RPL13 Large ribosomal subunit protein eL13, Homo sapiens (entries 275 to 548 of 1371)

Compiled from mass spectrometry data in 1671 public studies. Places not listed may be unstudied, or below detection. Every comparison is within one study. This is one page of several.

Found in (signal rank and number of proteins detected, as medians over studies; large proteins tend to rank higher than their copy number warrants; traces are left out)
honeycomb cyst airway: no. 170 of 3500 (1 study)
luminal progenitor cells: no. 220 of 5800 (1 study)
articular chondrocytes: no. 180 of 4000 (2 studies, 170 to 190)
pancreatic ductal adenocarcinoma xenograft (Homo sapiens with Mus musculus): no. 150 of 2800 (1 study)
KG-1a cells: no. 220 of 6000 (1 study)
epithelial cells: no. 150 of 2900 (1 study)
skin tumor: no. 170 of 3500 (2 studies, 100 to 240)
Huh-7 Lunet cells: no. 150 of 2700 (1 study)
P12-ICHIKAWA cells: no. 170 of 3300 (1 study)
myoblasts (Homo sapiens with Zika virus): no. 160 of 3300 (1 study)
H4 cells: no. 210 of 5100 (1 study)
OKF6/TERT1 cells: no. 190 of 4100 (1 study)
HSB-2 cells: no. 170 of 3300 (1 study)
myoblasts: no. 150 of 2700 (2 studies, 140 to 160)
C1R cells: no. 140 of 2200 (1 study)
MIA PaCa-2 cells: no. 210 of 5100 (13 studies, middle half 160 to 330)
PC-3 cells: no. 230 of 5800 (10 studies, middle half 130 to 520)
HSMM-C3 cells: no. 190 of 4100 (1 study)
pheochromocytoma cells: no. 180 of 3600 (1 study)
HD-MB03 cells: no. 200 of 4300 (2 studies, 120 to 280)
SET-2 cells: no. 230 of 5900 (1 study)
Kasumi-1 cells: no. 200 of 4500 (3 studies, 78 to 740)
HPDE cells: no. 150 of 2500 (1 study)
gastric tumor tissue immune cells: no. 120 of 1600 (1 study)
CD4+CCR6+ T cells: no. 220 of 5000 (1 study)
MCF7 cells: no. 200 of 4100 (38 studies, middle half 120 to 330)
mobilized peripheral blood CD34+ cells: no. 280 of 8300 (1 study)
leukemic stem/progenitor cells: no. 270 of 7800 (1 study)
mesenchymal stem cells: no. 210 of 4800 (4 studies, 28 to 300)
A549-ACE2 cells: no. 230 of 5700 (3 studies, 180 to 380)
KG-1 cells: no. 240 of 6000 (1 study)
Ishikawa cells: no. 230 of 5400 (2 studies, 210 to 250)
U251 cells: no. 230 of 5400 (3 studies, 45 to 640)
MEL202 R625G-DEG cells: no. 280 of 7900 (1 study)
A549-ACE2 cells (Homo sapiens with Severe acute respiratory syndrome coronavirus 2): no. 240 of 5700 (3 studies, 190 to 430)
NCI-H1650 cells: no. 180 of 3300 (1 study)
HFE145 cells: no. 150 of 2400 (1 study)
CD8+ T cells: no. 150 of 2400 (4 studies, 100 to 360)
mature scar: no. 120 of 1400 (1 study)
LNCaP cells: no. 220 of 5000 (8 studies, middle half 110 to 460)
Panc 10.05 cells: no. 230 of 5500 (1 study)
SK-MEL-239 cells: no. 220 of 4700 (1 study)
iPSC-derived podocytes: no. 180 of 3400 (1 study)
N/TERT keratinocytes: no. 220 of 4700 (1 study)
iPSC-derived astrocytes: no. 260 of 6800 (4 studies, 92 to 1200)
pluripotent stem cells: no. 240 of 5600 (1 study)
786-O cells: no. 130 of 1600 (3 studies, 100 to 750)
RH36 cells: no. 210 of 4300 (1 study)
VCaP cells: no. 250 of 6300 (2 studies, 190 to 320)
ME-1 cells: no. 240 of 5800 (1 study)
induced neurons: no. 250 of 5900 (5 studies, 170 to 3700)
MEG-01 cells: no. 280 of 7300 (2 studies, 81 to 470)
naive B cells: no. 190 of 3300 (2 studies, 170 to 200)
PL-21 cells: no. 250 of 5700 (1 study)
skin fibroblasts: no. 210 of 3900 (10 studies, middle half 180 to 300)
AMO-1 cells: no. 210 of 3900 (2 studies, 87 to 330)
skin dermal-epidermal junction: no. 100 of 920 (1 study)
293T cells: no. 240 of 5400 (2 studies, 130 to 350)
MM6 cells: no. 260 of 5900 (1 study)
PL45 cells: no. 160 of 2500 (1 study)
oral squamous cell carcinoma tissue: no. 140 of 1700 (1 study)
prostate cancer organoids: no. 280 of 7100 (1 study)
OCI-AML5 cells: no. 260 of 5900 (1 study)
HUVEC-CS cells: no. 260 of 5900 (1 study)
Panc-1 cells: no. 240 of 5300 (9 studies, middle half 160 to 350)
differentiated neural progenitor cells: no. 260 of 5900 (1 study)
transplanted colon organoids: no. 230 of 4700 (1 study)
HCT-15 cells: no. 260 of 5900 (2 studies, 39 to 480)
naive T cells: no. 250 of 5400 (1 study)
B cells: no. 180 of 2900 (3 studies, 180 to 760)
LN-229 cells: no. 150 of 2000 (2 studies, 140 to 160)
bone marrow stromal stem cells: no. 210 of 3700 (1 study)
RPTEC/TERT1 cells: no. 200 of 3300 (2 studies, 150 to 240)
Caco-2 cells: no. 230 of 4500 (7 studies, 49 to 580)
patient-derived glioblastoma cells: no. 220 of 4100 (1 study)
podocytes: no. 180 of 2700 (2 studies, 150 to 200)
PEER cells: no. 200 of 3400 (1 study)
hTERT RPE-1 cells: no. 290 of 7100 (3 studies, 86 to 560)
dentate gyrus: no. 240 of 4900 (1 study)
OMM2.5 cells: no. 200 of 3400 (1 study)
T47D cells: no. 220 of 4300 (8 studies, middle half 200 to 380)
SK-BR-3 cells: no. 260 of 5600 (3 studies, 160 to 710)
articular cartilage: no. 210 of 3800 (2 studies, 210 to 220)
N/TERT-1 keratinocytes: no. 290 of 6900 (1 study)
CD3+ T cells: no. 200 of 3100 (1 study)
bone marrow: no. 220 of 3800 (2 studies, 200 to 230)
dermal fibroblasts: no. 260 of 5300 (10 studies, middle half 190 to 390)
peripheral blood AML blasts: no. 260 of 5500 (1 study)
gastric tumor tissue: no. 140 of 1500 (1 study)
HaCaT cells: no. 170 of 2300 (10 studies, middle half 130 to 210)
dermal lymphatic endothelial cells: no. 240 of 4600 (1 study)
cardiac fibroblasts: no. 200 of 3200 (2 studies, 180 to 220)
alveolar type 2 epithelial cells: no. 180 of 2600 (1 study)
A549 cells (Homo sapiens with Influenza B virus): no. 260 of 5300 (1 study)
ascending colon: no. 170 of 2300 (1 study)
H226 cells: no. 200 of 3100 (1 study)
U-87 MG cells: no. 260 of 5200 (4 studies, 230 to 260)
BPH1 cells: no. 140 of 1600 (1 study)
MDA-MB-435 cells: no. 160 of 2000 (1 study)
choroid plexus organoids: no. 290 of 6300 (1 study)
MCF7-TR cells: no. 130 of 1300 (1 study)
SUIT-2 cells: no. 170 of 2300 (2 studies, 140 to 210)
DKFZ-BT40 cells: no. 270 of 5600 (1 study)
Huh1 cells: no. 280 of 5900 (2 studies, 56 to 500)
astrocytes (Homo sapiens with Severe acute respiratory syndrome coronavirus 2): no. 270 of 5600 (1 study)
NUGC-4 cells: no. 180 of 2300 (1 study)
colon: no. 220 of 3500 (10 studies, middle half 130 to 300)
stratum corneum: no. 220 of 3500 (1 study)
RPE1 cells: no. 200 of 3000 (5 studies, 83 to 600)
melanoma: no. 310 of 7300 (3 studies, 140 to 360)
UPMD2 cells: no. 210 of 3200 (1 study)
conventional CD4+ T cells: no. 200 of 3000 (1 study)
2102Ep cells: no. 210 of 3200 (1 study)
HaCaT cells (Homo sapiens with Human alphaherpesvirus 1): no. 280 of 5800 (1 study)
MDA-MB-415 cells: no. 240 of 4000 (1 study)
Expi293F cells: no. 220 of 3400 (1 study)
ovarian carcinoma: no. 250 of 4400 (1 study)
iPSC-derived neurons: no. 300 of 6800 (6 studies, 58 to 420)
AML cells: no. 280 of 5800 (4 studies, 83 to 2200)
HCC1937 cells: no. 240 of 4100 (1 study)
Huh7 cells (Homo sapiens with Poliovirus): no. 160 of 1800 (1 study)
differentiated neurons: no. 210 of 3200 (1 study)
amniotic fluid cells: no. 200 of 2700 (1 study)
pelvis bone marrow: no. 280 of 5500 (1 study)
iPSC-derived cardioids: no. 260 of 4600 (1 study)
pericytes: no. 300 of 6500 (1 study)
RS4;11 cells: no. 290 of 5800 (1 study)
astrocytes: no. 240 of 4000 (3 studies, 92 to 630)
colon organoids: no. 220 of 3300 (3 studies, 100 to 900)
Mono-Mac-6 cells: no. 300 of 6000 (1 study)
UMRC-2 cells: no. 190 of 2400 (1 study)
breast lobules: no. 120 of 900 (1 study)
embryoid bodies: no. 330 of 7200 (1 study)
LUHMES cells: no. 260 of 4700 (2 studies, 79 to 450)
A-498 cells: no. 280 of 5300 (2 studies, 180 to 390)
bone marrow mesenchymal stromal cells: no. 270 of 4800 (2 studies, 220 to 320)
HPB-ALL cells: no. 220 of 3200 (1 study)
ML-2 cells: no. 300 of 5800 (1 study)
C-33 A cells: no. 140 of 1400 (1 study)
urothelial cells (Homo sapiens with BK polyomavirus): no. 340 of 7500 (1 study)
Caki-2 cells: no. 180 of 2100 (2 studies, 160 to 190)
tumor: no. 310 of 6200 (1 study)
IMR-32 cells: no. 220 of 3200 (1 study)
regulatory T cells: no. 220 of 3100 (1 study)
NT2-D1 cells: no. 270 of 4800 (1 study)
myotubes: no. 200 of 2500 (3 studies, 180 to 220)
thymus: no. 220 of 3100 (1 study)
bone marrow mesenchymal stem cells: no. 250 of 4000 (3 studies, 110 to 440)
astrocytes (Homo sapiens with Human immunodeficiency virus 1 with Severe acute respiratory syndrome coronavirus 2): no. 300 of 5600 (1 study)
metastatic pancreatic ductal adenocarcinoma tumor: no. 330 of 7000 (1 study)
MKN45 cells: no. 200 of 2400 (1 study)
lung alveoli: no. 160 of 1700 (1 study)
RPMI-8226 cells: no. 280 of 4900 (3 studies, 130 to 360)
WM239A cells: no. 340 of 7200 (1 study)
WPMY-1 cells: no. 220 of 3100 (1 study)
pancreatic neuroendocrine neoplasm: no. 330 of 7000 (1 study)
bone marrow reticulocytes: no. 170 of 1700 (1 study)
293T cells (Homo sapiens with Severe acute respiratory syndrome coronavirus 2): no. 350 of 7600 (1 study)
COR-L24 cells: no. 370 of 8500 (1 study)
bone marrow stromal cells: no. 220 of 2800 (2 studies, 200 to 230)
SeAx cells: no. 240 of 3500 (1 study)
THP-1 cells (Homo sapiens with Mycobacterium marinum): no. 220 of 3100 (1 study)
OVCAR-8 cells: no. 320 of 6000 (3 studies, 150 to 690)
bone marrow plasma cells: no. 290 of 4900 (2 studies, 220 to 360)
AML blasts: no. 310 of 5800 (2 studies, 270 to 350)
esophagus: no. 220 of 2800 (6 studies, 110 to 650)
jejunum: no. 53 of 160 (1 study)
peripheral blood leukemia cells: no. 310 of 5600 (3 studies, 260 to 340)
coronary artery endothelial cells: no. 260 of 3900 (4 studies, 98 to 850)
decidua: no. 180 of 1900 (1 study)
keratinocytes: no. 260 of 4100 (6 studies, 79 to 620)
MKL-1 cells (Homo sapiens with Merkel cell polyomavirus): no. 260 of 3900 (1 study)
bone marrow leukemic blasts: no. 200 of 2200 (1 study)
fibroblasts: no. 320 of 5700 (6 studies, 48 to 1200)
LM3 cells: no. 310 of 5300 (1 study)
HepAD38 cells: no. 280 of 4400 (1 study)
gingival epithelial cells: no. 140 of 1100 (1 study)
OE33 cells: no. 290 of 4600 (2 studies, 86 to 490)
urothelial cells: no. 370 of 7500 (1 study)
cardiac organoids: no. 310 of 5200 (2 studies, 300 to 320)
LNCaP-abl cells: no. 190 of 1900 (1 study)
small airway: no. 220 of 2600 (1 study)
AsPC-1 cells: no. 270 of 4000 (3 studies, 260 to 910)
embryo: no. 150 of 1200 (1 study)
CHLA-266 cells: no. 230 of 2700 (1 study)
vertebra: no. 330 of 5700 (1 study)
WM989-A6-G3 cells: no. 74 of 280 (1 study)
foreskin fibroblasts: no. 240 of 3000 (3 studies, 170 to 780)
U2OS cells: no. 300 of 4800 (20 studies, middle half 190 to 770)
Hs 578T cells: no. 330 of 5600 (2 studies, 310 to 350)
HPAF-II cells: no. 230 of 2700 (3 studies, 180 to 520)
mature monocyte-derived dendritic cells (Homo sapiens with human herpesvirus 1): no. 270 of 3800 (1 study)
germinal vesicle oocytes: no. 340 of 6000 (1 study)
Huh7 cells (Homo sapiens with Severe acute respiratory syndrome coronavirus 2): no. 340 of 5900 (2 studies, 270 to 420)
SK-N-SH cells (Homo sapiens with Severe acute respiratory syndrome coronavirus 2): no. 300 of 4600 (1 study)
Calu-3 cells: no. 390 of 7400 (2 studies, 100 to 670)
B-ALL cells: no. 190 of 1800 (1 study)
OV81.2 cells: no. 380 of 7200 (1 study)
teratoma: no. 260 of 3400 (1 study)
diffuse intrinsic pontine glioma cells: no. 230 of 2600 (1 study)
blastocyst: no. 350 of 5800 (1 study)
Caki-1 cells: no. 210 of 2200 (3 studies, 140 to 410)
Hs 766T cells: no. 220 of 2400 (2 studies, 220 to 230)
mature monocyte-derived dendritic cells: no. 280 of 3800 (1 study)
medial ganglionic eminence: no. 130 of 760 (1 study)
D283 Med cells: no. 450 of 9600 (1 study)
stem cell-derived cerebral organoids: no. 340 of 5600 (1 study)
KMS-34 cells: no. 320 of 4700 (1 study)
liver metastasis: no. 390 of 7000 (1 study)
bronchial epithelial cells (Homo sapiens with Severe acute respiratory syndrome coronavirus 2): no. 340 of 5400 (1 study)
HK-2 cells (Homo sapiens with Severe acute respiratory syndrome coronavirus 2): no. 310 of 4300 (1 study)
mature monocyte-derived dendritic cells (Homo sapiens with human herpesvirus 2): no. 290 of 3800 (1 study)
iPSC-derived macrophages: no. 310 of 4500 (4 studies, 240 to 1300)
THP-1 macrophages: no. 300 of 4000 (10 studies, middle half 250 to 370)
ALL-SIL cells: no. 270 of 3300 (1 study)
Huh7 cells (Homo sapiens with SARS coronavirus): no. 380 of 6500 (1 study)
epidermis of skin equivalent: no. 280 of 3700 (1 study)
cytotrophoblast progenitor cells: no. 260 of 2900 (1 study)
SW1990 cells: no. 400 of 7000 (1 study)
HFFF-TERT fibroblasts (Homo sapiens with human cytomegalovirus): no. 360 of 5800 (1 study)
BT-20 cells: no. 370 of 6000 (2 studies, 220 to 520)
intrahepatic cholangiocarcinoma cell lines: no. 250 of 2700 (1 study)
epidermis: no. 210 of 1900 (5 studies, 96 to 300)
BT-549 cells: no. 370 of 5900 (4 studies, 180 to 820)
fibroblastic foci: no. 210 of 2000 (2 studies, 140 to 280)
intervertebral disc: no. 180 of 1400 (1 study)
renal proximal tubular epithelial cells: no. 420 of 7500 (1 study)
iPSC-derived cardiomyocytes: no. 280 of 3300 (7 studies, 82 to 370)
valve interstitial cells: no. 420 of 7600 (1 study)
lateral ganglionic eminence: no. 140 of 770 (1 study)
HGEK-16 gingival keratinocytes (Homo sapiens with Aggregatibacter aphrophilus with Aggregatibacter actinomycetemcomitans): no. 280 of 3300 (1 study)
fibroblasts (Homo sapiens with human cytomegalovirus): no. 400 of 6600 (1 study)
WM-266-4 cells: no. 240 of 2500 (1 study)
stem cell-derived islets: no. 340 of 4700 (1 study)
kidney tubular epithelial cells: no. 470 of 9200 (1 study)
breast cell lines: no. 240 of 2300 (1 study)
LOUCY cells: no. 300 of 3600 (1 study)
A549 cells (Homo sapiens with Severe acute respiratory syndrome coronavirus 2): no. 320 of 4100 (4 studies, 160 to 440)
Calu-3 cells (Homo sapiens with Severe acute respiratory syndrome coronavirus 2): no. 430 of 7400 (4 studies, 110 to 800)
nasal epithelium ALI culture (Homo sapiens with Severe acute respiratory syndrome coronavirus 2): no. 330 of 4300 (1 study)
iPSC-derived myoblasts: no. 380 of 5700 (1 study)
lung airway cells: no. 190 of 1500 (1 study)
KARPAS-45 cells: no. 290 of 3400 (1 study)
intestine: no. 250 of 2400 (2 studies, 37 to 460)
renal proximal tubular epithelial cells (Homo sapiens with BK polyomavirus): no. 440 of 7500 (1 study)
nasal epithelium ALI culture: no. 330 of 4300 (1 study)
pancreatic tumor epithelium: no. 290 of 3200 (1 study)
distal colon: no. 200 of 1600 (1 study)
Capan-2 cells: no. 250 of 2400 (3 studies, 160 to 290)
esophageal epithelium: no. 260 of 2500 (1 study)
SiHa cells (Homo sapiens with Human papillomavirus type 16): no. 320 of 3900 (1 study)
kidney organoids: no. 320 of 3800 (2 studies, 270 to 370)
iPSC-derived microglia: no. 360 of 4800 (4 studies, 220 to 390)
T24 cells: no. 340 of 4400 (4 studies, 100 to 780)
bone marrow-derived mesenchymal stromal cells: no. 130 of 650 (1 study)
maternal-fetal contact region: no. 180 of 1200 (1 study)
ACH-3P cells: no. 270 of 2600 (1 study)
proximal colon: no. 210 of 1600 (1 study)
head and neck squamous cell carcinoma tumor: no. 510 of 9200 (1 study)
fibroblasts (Homo sapiens with Human betaherpesvirus 5): no. 440 of 6900 (1 study)
ReN-derived astrocytes: no. 260 of 2300 (1 study)
granulosa cells: no. 340 of 4000 (4 studies, 240 to 1400)
monocyte-derived mature dendritic cells: no. 330 of 3900 (1 study)
dermal microvascular endothelial cells: no. 440 of 6700 (2 studies, 110 to 760)
pancreatic ductal adenocarcinoma cells: no. 200 of 1400 (1 study)
ARPE-19 cells: no. 430 of 6600 (2 studies, 190 to 670)
HGEK-16 gingival keratinocytes: no. 300 of 3100 (1 study)
NCH82 cells: no. 270 of 2600 (1 study)
bronchial epithelial cells (Homo sapiens with Severe acute respiratory syndrome-related coronavirus): no. 400 of 5400 (1 study)
PEO1 cells: no. 430 of 6300 (1 study)
gastric tumor stroma: no. 210 of 1500 (1 study)
monocyte-derived mature dendritic cells (Homo sapiens with Human alphaherpesvirus 1): no. 340 of 3900 (1 study)
HFFF-TERT fibroblasts (Homo sapiens with Vaccinia virus): no. 450 of 6900 (2 studies, 420 to 490)
monocyte-derived mature dendritic cells (Homo sapiens with Human alphaherpesvirus 2): no. 340 of 3900 (1 study)